RpL6 60S ribosomal protein L6 in Drosophila melanogaster

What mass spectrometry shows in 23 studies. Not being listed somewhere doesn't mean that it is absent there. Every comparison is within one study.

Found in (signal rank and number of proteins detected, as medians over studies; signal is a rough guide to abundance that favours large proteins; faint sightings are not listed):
• testis | no. 86 of 5700 (1 study)
• S2 cells | no. 47 of 1400 (1 study)
• prepupa | no. 130 of 6900 (1 study)
• S2 cells (Drosophila melanogaster with Cricket paralysis virus) | no. 52 of 750 (2 studies, 41 to 62)
• S2R+ cells | no. 150 of 4200 (1 study)
• male accessory gland | no. 98 of 1500 (1 study)
• flight muscle | no. 170 of 2200 (1 study)
• head | no. 280 of 5300 (3 studies, 180 to 380)
• larva | no. 340 of 5100 (2 studies, 310 to 360)
• embryo | no. 220 of 1600 (1 study)
• whole body | no. 350 of 3100 (3 studies, 320 to 360)
• midgut | no. 260 of 1400 (3 studies, 220 to 330)
• female reproductive tract | no. 310 of 1700 (1 study)
• trachea | no. 250 of 700 (1 study)

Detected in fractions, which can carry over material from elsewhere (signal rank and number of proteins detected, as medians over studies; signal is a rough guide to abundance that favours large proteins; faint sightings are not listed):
• embryo, nuclear matrix | no. 23 of 1300 (1 study)
• S2 cells, lipid droplets | no. 50 of 4100 (1 study)
• L2-4 cells, membranes | no. 60 of 3900 (1 study)
• embryo, nucleus | no. 62 of 3600 (1 study)
• L2-4 cells, soluble nuclear extract | no. 67 of 3800 (1 study)
• L2-4 cells, final pellet | no. 64 of 3300 (1 study)
• Kc167 cells, nucleus | no. 67 of 3600 (1 study)
• L2-4 cells, cytoplasm | no. 69 of 3300 (1 study)
• L2-4 cells, chromatin | no. 130 of 3400 (1 study)

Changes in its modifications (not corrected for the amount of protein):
• K220 SUMOylation (diGly remnant on lysine) (Q9V9W2): 6xHis-SUMO-TR pull-down vs wild-type control pull-down [ovaries of adult Drosophila melanogaster, Ni-affinity purified and K-GG enriched]: quantified only in His-SUMO (n=3)